**Homo sapiens B2RCC7 – cDNA, FLJ95989, highly similar to Homo sapiens six transmembrane epithelial antigen of the prostate 2 (STEAP2), mRNA**

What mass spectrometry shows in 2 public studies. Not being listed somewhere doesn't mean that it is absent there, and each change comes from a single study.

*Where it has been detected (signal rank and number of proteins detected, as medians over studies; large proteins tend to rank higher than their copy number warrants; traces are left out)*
  EBC-1 cells; #4100 of 7100 (1 study)
  breast; #4900 of 7300 (1 study)

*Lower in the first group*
  triple-negative breast tumor vs matched adjacent non-tumor tissue [surgically resected breast tissue from patients with triple-negative breast cancer]: 3× (n=9)